**Cricetulus griseus I79_017328 (Purine nucleoside phosphorylase)**

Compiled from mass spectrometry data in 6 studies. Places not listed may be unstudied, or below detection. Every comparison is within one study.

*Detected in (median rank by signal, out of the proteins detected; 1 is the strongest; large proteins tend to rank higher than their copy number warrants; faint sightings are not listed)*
CHO-K1 cells; rank 620 of 3700 (4 studies, 490 to 800)
CHO cells; rank 400 of 1100 (1 study)
CHO-K1GS cells; rank 2400 of 4700 (1 study)

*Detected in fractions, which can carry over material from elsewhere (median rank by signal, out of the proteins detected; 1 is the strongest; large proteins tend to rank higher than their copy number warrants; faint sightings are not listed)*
CHO cells, culture medium; rank 140 of 1400 (1 study)